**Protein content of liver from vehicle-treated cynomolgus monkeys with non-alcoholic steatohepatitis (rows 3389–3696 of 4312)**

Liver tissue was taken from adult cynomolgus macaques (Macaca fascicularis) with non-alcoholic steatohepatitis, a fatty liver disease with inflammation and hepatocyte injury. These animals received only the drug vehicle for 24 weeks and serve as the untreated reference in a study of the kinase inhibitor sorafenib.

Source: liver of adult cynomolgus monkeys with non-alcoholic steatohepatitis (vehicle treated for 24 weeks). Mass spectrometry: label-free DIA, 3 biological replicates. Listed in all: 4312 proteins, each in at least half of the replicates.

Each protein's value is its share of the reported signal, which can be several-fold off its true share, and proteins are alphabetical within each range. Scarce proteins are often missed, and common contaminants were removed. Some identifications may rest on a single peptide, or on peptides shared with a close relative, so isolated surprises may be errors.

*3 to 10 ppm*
* ODAD1 central coiled coil region domain-containing protein (A0A2K5TSU7)
* E3 ubiquitin-protein ligase RNF114 (A0A2K5TV34)
* Tenascin XB (A0A2K5TZD4)
* Rab-GAP TBC domain-containing protein (A0A2K5U0T3)
* LIM and senescent cell antigen-like-containing domain protein (A0A2K5U288)
* Galactosylgalactosylxylosylprotein 3-beta-glucuronosyltransferase (A0A2K5U5C7)
* Ig-like domain-containing protein (A0A2K5U6K3)
* Ig-like domain-containing protein (A0A2K5UBN1)
* Ig-like domain-containing protein (A0A2K5UEA3)
* Ig-like domain-containing protein (A0A2K5UGP6)
* Ig-like domain-containing protein (A0A2K5UIL6)
* AB hydrolase-1 domain-containing protein (A0A2K5UIQ0)
* Kinesin light chain (A0A2K5UQI2)
* DnaJ homolog subfamily C member 7 (A0A2K5UYT8)
* Lysophosphatidylcholine acyltransferase 2 (A0A2K5V131)
* WD repeat domain phosphoinositide-interacting protein 4 (A0A2K5V683)
* Small integral membrane protein 20 (A0A2K5V7B8)
* Mitochondrial ribosomal protein S22 (A0A2K5VAR5)
* FAD-binding FR-type domain-containing protein (A0A2K5VHI5)
* Peptidyl-prolyl cis-trans isomerase (A0A2K5VI55)
* 6-phosphofructokinase (A0A2K5VIQ0)
* CHCH domain-containing protein (A0A2K5VLP3)
* Protein kinase domain-containing protein (A0A2K5VNP7)
* Replication protein A 14 kDa subunit (A0A2K5VY20)
* Transmembrane 9 superfamily member (A0A2K5W7Q7)
* SASA domain-containing protein (A0A2K5WA30)
* Large ribosomal subunit protein uL3m (A0A2K5WA47)
* SCP domain-containing protein (A0A2K5WFC8)
* GYF domain-containing protein (A0A2K5WNJ4)
* Shiftless antiviral inhibitor of ribosomal frameshifting (A0A2K5WVI3)
* Major facilitator superfamily domain containing 14A (A0A2K5WZR3)
* Exosome complex component RRP4 (A0A2K5X8R0)
* Transcription factor BTF3 (A0A2K5X8X8)
* AA_TRNA_LIGASE_II_ALA domain-containing protein (AARS2)
* Uncharacterized protein (ABCC9)
* Uncharacterized protein (ABLIM1)
* Actin-like protein 6A (ACTL6A)
* ABC1 domain-containing protein (ADCK5)
* Alkylglycerone-phosphate synthase (AGPS)
* AP-4 complex subunit epsilon (AP4E1)
* MICOS complex subunit (APOO)
* Uncharacterized protein (APPL1)
* Uncharacterized protein (ARHGAP35)
* V-type proton ATPase subunit C 1 (ATP6V1C1)
* Uncharacterized protein (ATPAF1)
* Uncharacterized protein (BCAM)
* Uncharacterized protein (BLVRA)
* Uncharacterized protein (BRI3BP)
* BRO1 domain-containing protein (BROX)
* BSD domain-containing protein (BSDC1)
* Uncharacterized protein (BYSL)
* BPTF-associated chromatin complex component 1 (C17orf49)
* VWFA domain-containing protein (CACNA2D1)
* Uncharacterized protein (CBFB)
* Uncharacterized protein (CDKN2AIP)
* G8 domain-containing protein (CEMIP2)
* Uncharacterized protein (CFHR5)
* Uncharacterized protein (CGNL1)
* Uncharacterized protein (CLPTM1L)
* Uncharacterized protein (CNTFR)
* COMM domain-containing protein (COMMD4)
* COMM domain-containing protein (COMMD5)
* Uncharacterized protein (COX11)
* Peptidase_M14 domain-containing protein (CPB2)
* Uncharacterized protein (CRADD)
* PID domain-containing protein (DAB2)
* Uncharacterized protein (DDB2)
* DnaJ homolog subfamily C member 10 (DNAJC10)
* 2-(3-amino-3-carboxypropyl)histidine synthase subunit 1 (DPH1)
* Uncharacterized protein (DPP7)
* WD_REPEATS_REGION domain-containing protein (DYNC1I2)
* Evolutionarily conserved signaling intermediate in Toll pathway, mitochondrial (ECSIT)
* Dynamin-type G domain-containing protein (EGM_00215)
* Alkaline phosphatase (EGM_00311)
* Uricase (EGM_00794)
* Pannexin_like domain-containing protein (EGM_00830)
* TP_methylase domain-containing protein (EGM_00882)
* Mitochondrial ribosomal protein S21 (EGM_01074)
* Mitochondrial import inner membrane translocase subunit TIM17 (EGM_01523)
* Parafibromin (EGM_01570)
* methionine synthase (EGM_01800)
* Galectin (EGM_01803)
* GDP-fucose protein O-fucosyltransferase 1 (EGM_02195)
* 5'-3' exoribonuclease (EGM_02372)
* Metallothionein (EGM_02481)
* Coiled-coil domain-containing protein 134 (EGM_02743)
* WD_REPEATS_REGION domain-containing protein (EGM_03671)
* CAP-Gly domain containing linker protein 1 (EGM_03864)
* Methionine aminopeptidase (EGM_04059)
* DUF4203 domain-containing protein (EGM_04349)
* peptidyl-tRNA hydrolase (EGM_04621)
* Large ribosomal subunit protein mL53 (EGM_04943)
* Syntaxin-5 (EGM_05485)
* Nucleoporin Nup160 (EGM_05651)
* Exonuclease domain-containing protein (EGM_06249)
* Centrin 2 (EGM_06363)
* Retinoic acid receptor RXR (EGM_06542)
* Smu-1 suppressor of mec-8 and unc-52 protein-like protein (EGM_06917)
* Putative ATP-dependent RNA helicase DDX58 (EGM_06924)
* t-SNARE coiled-coil homology domain-containing protein (EGM_07417)
* Vacuolar protein-sorting-associated protein 25 (EGM_07947)
* Integrin_alpha2 domain-containing protein (EGM_07993)
* Pfetin (EGM_08541)
* Arginine and glutamate-rich protein 1 (EGM_08611)
* JmjC domain-containing protein (EGM_10276)
* Inter-alpha-trypsin inhibitor heavy chain H1 (EGM_10595)
* RAD54 like 2 (EGM_10628)
* Xylulose kinase (EGM_10787)
* Leucine-rich repeat flightless-interacting protein 2 (EGM_10800)
* EPM2A interacting protein 1 (EGM_10802)
* DNA-directed RNA polymerases I, II, and III subunit RPABC3 (EGM_10827)
* Cytoplasmic protein (EGM_11069)
* Esophageal cancer-associated protein (EGM_11525)
* NudC domain-containing protein 3 (EGM_12550)
* Indolethylamine N-methyltransferase (EGM_12644)
* Xpo1 domain-containing protein (EGM_12946)
* Sec8_exocyst domain-containing protein (EGM_12975)
* Histone H2A (EGM_13306)
* Ribosomal_L2_C domain-containing protein (EGM_13621)
* Decaprenyl diphosphate synthase subunit 2 (EGM_13879)
* HIT domain-containing protein (EGM_14044)
* RNA-binding motif protein 47 (EGM_14311)
* Ethanolamine-phosphate phospho-lyase (EGM_14602)
* N-alpha-acetyltransferase 15, NatA auxiliary subunit (EGM_14702)
* RWD domain-containing protein (EGM_14849)
* snoRNP protein NOP10 (EGM_15821)
* Protein unc-45-like protein A (EGM_16294)
* Rho guanine nucleotide exchange factor 40 (EGM_16372)
* Thiamine-triphosphatase (EGM_16465)
* Mitochondrial 2-oxodicarboxylate carrier (EGM_16560)
* Disheveled-associated activator of morphogenesis 1 (EGM_16682)
* trans-L-3-hydroxyproline dehydratase (EGM_16684)
* V-type proton ATPase subunit H (EGM_17317)
* Sorting nexin-16 (EGM_17441)
* Adiposis regulatory factor (EGM_17994)
* SEC7 domain-containing protein (EGM_18312)
* Structural maintenance of chromosomes protein (EGM_18354)
* Dedicator of cytokinesis protein 1 (EGM_18457)
* GRIP1-associated protein 1 (EGM_18759)
* Chloride channel protein (EGM_18780)
* Cx9C motif-containing protein 4 (EGM_19369)
* Dynein light intermediate chain (EGM_19474)
* Interleukin-1 receptor type 2 (EGM_19742)
* Ig-like domain-containing protein (EGM_20220)
* DUF3456 domain-containing protein (EGM_20335)
* Protein YIPF3 (EGM_20380)
* Uncharacterized protein (EI24)
* Zinc phosphodiesterase ELAC protein 2 (ELAC2)
* Uncharacterized protein (ELP2)
* Uncharacterized protein (EMC4)
* TGc domain-containing protein (EPB42)
* PDZ domain-containing protein (ERBIN)
* SH3 domain-containing protein (EVPL)
* Uncharacterized protein (EXOC3)
* Uncharacterized protein (EXOSC4)
* Uncharacterized protein (EXOSC8)
* Uncharacterized protein (FAM180B)
* ILEI domain-containing protein (FAM3C)
* RDD domain-containing protein (FAM8A1)
* Uncharacterized protein (FARS2)
* F-box domain-containing protein (FBXL8)
* Uncharacterized protein (FGD4)
* Peptidylprolyl isomerase (FKBP9)
* PHB domain-containing protein (FLOT2)
* Uncharacterized protein (FSIP2)
* Histone H3 (G7P2N6)
* Peptidase M60 domain-containing protein (G8F2M4)
* Uncharacterized protein (GAK)
* Sulfatase domain-containing protein (GALNS)
* Uncharacterized protein (GET4)
* Alpha-galactosidase (GLA)
* Uncharacterized protein (GPAA1)
* Guanylate kinase-like domain-containing protein (GUK1)
* Uncharacterized protein (HABP2)
* GLOBIN domain-containing protein (HBM)
* GLOBIN domain-containing protein (HBQ1)
* Uncharacterized protein (HECTD1)
* Calponin-homology (CH) domain-containing protein (HOOK1)
* Uncharacterized protein (HSPA12A)
* Uncharacterized protein (HSPA12B)
* Uncharacterized protein (HTT)
* rRNA adenine N(6)-methyltransferase (I7GEV2)
* Macaca fascicularis brain cDNA clone: QbsA-10445, similar to human leukocyte receptor cluster (LRC) member 4 (LENG4), mRNA, RefSeq: NM_024298.2 (I7GLL9)
* PPM-type phosphatase domain-containing protein (ILKAP)
* Inositol-1-monophosphatase (IMPA1)
* Uncharacterized protein (IST1)
* Integrin_alpha2 domain-containing protein (ITGA9)
* Integrin_alpha2 domain-containing protein (ITGAV)
* Uncharacterized protein (JCHAIN)
* IF rod domain-containing protein (KRT7)
* Uncharacterized protein (LANCL2)
* Uncharacterized protein (LARS2)
* Uncharacterized protein (LASP1)
* Lipocln_cytosolic_FA-bd_dom domain-containing protein (LCN2)
* Uncharacterized protein (LMO7)
* Uncharacterized protein (LPP)
* Uncharacterized protein (LRRC25)
* Uncharacterized protein (MANBA)
* Uncharacterized protein (MAP3K20)
* Uncharacterized protein (MASP1)
* Uncharacterized protein (MCMBP)
* MCU domain-containing protein (MCU)
* Methionine aminopeptidase (METAP1)
* Uncharacterized protein (MMS19)
* Myeloid cell nuclear differentiation antigen (MNDA)
* Protein PALS1 (MPP5)
* DRBM domain-containing protein (MRPL44)
* Ribosomal_S7 domain-containing protein (MRPS7)
* Methylsterol monooxygenase 1 (MSMO1)
* Uncharacterized protein (MTA2)
* Methylenetetrahydrofolate reductase (NADPH) (MTHFR)
* MX dynamin like GTPase 1 (MX1)
* Myeloid differentiation primary response protein MyD88 (MYD88)
* TPR_REGION domain-containing protein (NAA25)
* Uncharacterized protein (NBEAL1)
* Uncharacterized protein (NCF2)
* Protein arginine methyltransferase NDUFAF7 (NDUFAF7)
* Uncharacterized protein (NHLRC3)
* Nucleoside diphosphate kinase (NME1-NME2)
* Protein kinase domain-containing protein (NRBP2)
* AAA domain-containing protein (NTPCR)
* Cytosolic Fe-S cluster assembly factor NUBP2 (NUBP2)
* Nudix hydrolase domain-containing protein (NUDT8)
* Uncharacterized protein (NUP155)
* Probable tRNA N6-adenosine threonylcarbamoyltransferase (OSGEP)
* Probable tRNA N6-adenosine threonylcarbamoyltransferase, mitochondrial (OSGEPL1)
* PAN2-PAN3 deadenylation complex catalytic subunit PAN2 (PAN2)
* PCI domain-containing protein (PCID2)
* PCM1_C domain-containing protein (PCM1)
* Uncharacterized protein (PDXP)
* Phosphatidylinositol 3-kinase catalytic subunit type 3 (PIK3C3)
* Uncharacterized protein (PIK3R1)
* Peptidyl-prolyl cis-trans isomerase NIMA-interacting 1 (PIN1)
* LRAT domain-containing protein (PLAAT3)
* Fe2OG dioxygenase domain-containing protein (PLOD1)
* Phosphomevalonate kinase (PMVK)
* DNA-directed RNA polymerase subunit beta (POLR2B)
* Uncharacterized protein (PPFIBP2)
* Protein phosphatase 1 regulatory subunit (PPP1R3B)
* Uncharacterized protein (PRKRA)
* Uncharacterized protein (PRPF40A)
* DHHA2 domain-containing protein (PRUNE1)
* Uncharacterized protein (PTPN23)
* Pyrroline-5-carboxylate reductase 2 (PYCR2)
* Signal transducer and activator of transcription (Q2I6K2)
* Testis cDNA clone: QtsA-10376, similar to human eukaryotic translation initiation factor 4 gamma, 1(EIF4G1), transcript variant 3 (Q4R9B1)
* Glutamyl-tRNA(Gln) amidotransferase subunit A, mitochondrial (QRSL1)
* Queuine tRNA-ribosyltransferase catalytic subunit 1 (QTRT1)
* Uncharacterized protein (RAB35)
* Uncharacterized protein (RAB3GAP1)
* Uncharacterized protein (RAB8B)
* Uncharacterized protein (RABEP1)
* Uncharacterized protein (RABEP2)
* Uncharacterized protein (RABGAP1)
* Uncharacterized protein (RAPH1)
* Pre-mRNA-splicing factor RBM22 (RBM22)
* Uncharacterized protein (RCC2)
* BRO1 domain-containing protein (RHPN2)
* WD_REPEATS_REGION domain-containing protein (RPTOR)
* Uncharacterized protein (RRAGC)
* Uncharacterized protein (SDF2L1)
* 45 kDa calcium-binding protein (SDF4)
* Septin-type G domain-containing protein (SEPT8)
* SERPIN domain-containing protein (SERPINA4)
* SET domain-containing protein (SETD3)
* Uncharacterized protein (SH3GL1)
* Uncharacterized protein (SH3GLB1)
* Uncharacterized protein (SLC41A3)
* Uncharacterized protein (SNX18)
* Superoxide dismutase (SOD3)
* Uncharacterized protein (SORL1)
* Maspardin (SPG21)
* Uncharacterized protein (SPTA1)
* Uncharacterized protein (SQSTM1)
* Uncharacterized protein (SREK1)
* Uncharacterized protein (STEAP4)
* Syntaxin-18_N domain-containing protein (STX18)
* HP domain-containing protein (SVIL)
* Uncharacterized protein (SWAP70)
* IF rod domain-containing protein (SYNM)
* Uncharacterized protein (TBC1D9B)
* Peptidase M60 domain-containing protein (TCAF1)
* Uncharacterized protein (TGFB1I1)
* Uncharacterized protein (TMEM245)
* Uncharacterized protein (TMLHE)
* Thioredoxin-related transmembrane protein 2 (TMX2)
* Uncharacterized protein (TNFAIP8L1)
* Uncharacterized protein (TNIK)
* Uncharacterized protein (TNS2)
* TPK_B1_binding domain-containing protein (TPK1)
* Uncharacterized protein (TRAPPC13)
* Uncharacterized protein (TRIM4)
* Superkiller complex protein 3 (TTC37)
* Uncharacterized protein (TWF1)
* UBIQUITIN_CONJUGAT_2 domain-containing protein (UBE2H)
* UBIQUITIN_CONJUGAT_2 domain-containing protein (UBE2O)
* Ubiquitin carboxyl-terminal hydrolase (USP10)
* Ubiquitin carboxyl-terminal hydrolase (USP15)
* Uncharacterized protein (USP39)
* Prefoldin subunit 3 (VBP1)
* Uncharacterized protein (VSIG4)
* Uncharacterized protein (VWA5A)
* Uncharacterized protein (WDR7)
* WD_REPEATS_REGION domain-containing protein (WDR82)
* Uncharacterized protein (WLS)
* CRM1_C domain-containing protein (XPO4)
* Uncharacterized protein (ZFPL1)
* RING-type domain-containing protein (ZNRF2)